**RNA-independent partners of GFP-tagged SNA-1 in Caenorhabditis elegans embryo extract**

SNA-1 is a protein of the SL1 snRNP, the particle that supplies the spliced leader for trans-splicing in nematodes. GFP-tagged SNA-1 was pulled down with anti-GFP nanobody beads, and plain agarose beads served as the control. Before the pull-down, the embryonic extract was digested with RNase A and T1, which removes interactions that depend on RNA and keeps those mediated by protein.

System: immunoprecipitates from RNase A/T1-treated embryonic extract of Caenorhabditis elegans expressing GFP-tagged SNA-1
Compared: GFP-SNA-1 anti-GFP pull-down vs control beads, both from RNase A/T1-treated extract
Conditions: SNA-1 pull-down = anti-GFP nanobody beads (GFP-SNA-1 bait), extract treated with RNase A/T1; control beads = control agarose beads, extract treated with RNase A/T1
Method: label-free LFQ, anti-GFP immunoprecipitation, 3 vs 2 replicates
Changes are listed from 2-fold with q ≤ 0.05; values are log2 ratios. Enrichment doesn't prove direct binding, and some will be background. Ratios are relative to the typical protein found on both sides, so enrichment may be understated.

Of 144 proteins tested, 5 were enriched.

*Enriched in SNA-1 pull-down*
symbol	protein_name	log2_ratio
tba-2	Tubulin alpha-2 chain	+1.1

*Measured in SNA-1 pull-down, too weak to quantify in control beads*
symbol	name	replicates_detected
sna-2	Small Nuclear RNA (snRNA) Associated protein	3/3
sna-1	Small Nuclear RNA (snRNA) Associated protein	3/3
asp-4	Aspartic protease 4	3/3
aagr-2	P-type domain-containing protein	3/3

Once RNA was digested, SNA-2 was still detected only with the SNA-1 bait, which fits a direct protein contact between the two. The aspartic protease ASP-4 and AAGR-2 also stayed with the bait. The Sm ring proteins were not among the enriched proteins, consistent with their association depending on the snRNA.